Rattus norvegicus Nubp1, Cytosolic Fe-S cluster assembly factor NUBP1

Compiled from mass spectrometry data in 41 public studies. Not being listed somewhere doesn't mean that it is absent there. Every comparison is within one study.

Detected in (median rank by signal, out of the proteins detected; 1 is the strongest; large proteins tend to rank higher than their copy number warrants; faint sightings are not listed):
- cultured neuronal cells | #1100 of 6300 (1 study)
- spinal cord | #1700 of 4900 (3 studies, 1500 to 3800)
- heart | #1500 of 3300 (4 studies, 1100 to 3800)
- kidney | #2500 of 7300 (3 studies, 1300 to 5100)
- INS-1 832/13 cells | #1800 of 3200 (1 study)
- INS-1 cells | #2200 of 5000 (1 study)
- liver | #2000 of 3600 (6 studies, 1700 to 2400)
- trigeminal ganglion | #2300 of 4800 (1 study)
- cardiomyocytes | #2300 of 4700 (2 studies, 2200 to 2400)
- PC12 cells | #1900 of 2900 (2 studies, 1300 to 2500)
- thymus | #2200 of 3800 (1 study)
- INS-1E cells | #2800 of 6300 (2 studies, 1700 to 4000)
- lateral septum | #2200 of 3800 (1 study)
- submandibular gland | #2700 of 4700 (1 study)
- skeletal muscle | #2300 of 3400 (1 study)
- hippocampus | #3500 of 8000 (3 studies, 2100 to 3900)
- astrocytes | #2400 of 3700 (1 study)
- spermatids | #2700 of 4200 (1 study)
- spermatocytes | #2900 of 4300 (1 study)
- frontal cortex | #3700 of 6700 (1 study)
- testis | #3400 of 5600 (1 study)
- kidney tubules | #3500 of 5900 (1 study)
- neurointermediate lobe of pituitary | #4000 of 7400 (2 studies, 3900 to 4100)
- NR8383 cells | #3700 of 6000 (1 study)
- right ventricle | #3500 of 5300 (1 study)
- right atrium | #3700 of 5700 (1 study)
- left atrium | #3700 of 5600 (1 study)
- lung | #4400 of 7600 (2 studies, 3400 to 5300)
- left ventricle | #3700 of 5400 (1 study)
- bone marrow mesenchymal stromal cells | #4400 of 7300 (1 study)
- glomerulus | #4200 of 6200 (1 study)

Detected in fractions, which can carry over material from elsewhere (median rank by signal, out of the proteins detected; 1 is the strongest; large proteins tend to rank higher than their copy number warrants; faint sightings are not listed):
- INS-1E cells, cytoplasm | #1800 of 6800 (1 study)

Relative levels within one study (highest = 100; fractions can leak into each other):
- fractions of INS-1E cells: cytoplasm 100, whole 31, nucleus 5

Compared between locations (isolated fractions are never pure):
- cytoplasm vs total lysate, in Rattus norvegicus INS-1E cells: 2.5× higher (n=3)
- nucleus vs total lysate, in Rattus norvegicus INS-1E cells: 7× lower (n=3)
- lung vs kidney, in Rattus norvegicus: 1.9× lower (n=4)
- testis vs kidney, in Rattus norvegicus: 1.6× lower (n=4)